## TIMMDC1 translocase of inner mitochondrial membrane domain containing 1, Sus scrofa

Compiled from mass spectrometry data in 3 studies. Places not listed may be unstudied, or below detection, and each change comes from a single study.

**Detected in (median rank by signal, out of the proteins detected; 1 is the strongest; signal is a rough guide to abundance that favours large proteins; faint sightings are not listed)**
longissimus dorsi muscle  rank 2600 of 5100 (1 study)
anterior pituitary cells  rank 3400 of 6400 (1 study)
pancreatic ductal organoids  rank 5300 of 8300 (1 study)

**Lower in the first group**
6 months vs 0 months old, large-body Lijiang pigs, in longissimus dorsi muscle of large-body Lijiang pigs: 1.9x (n=3)
6 months vs 0 months old, small-body Lijiang pigs, in longissimus dorsi muscle of small-body Lijiang pigs: 3.1x (n=3)